GLYMA_08G042300, 40S ribosomal protein S15 in Glycine max

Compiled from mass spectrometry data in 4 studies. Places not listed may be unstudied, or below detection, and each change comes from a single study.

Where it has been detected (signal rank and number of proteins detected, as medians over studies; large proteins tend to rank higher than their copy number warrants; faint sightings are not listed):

• root; rank 380 of 5500 (1 study)
• radicle; rank 360 of 3100 (1 study)
• tempeh (microbial community with Glycine max); rank 470 of 1100 (1 study)
• miso (microbial community with Glycine max); rank 630 of 1200 (1 study)

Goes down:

• low phosphate vs high phosphate, in first trifoliate leaves of soybean (Williams 82) seedlings grown hydroponically: 1.8-fold (n=3)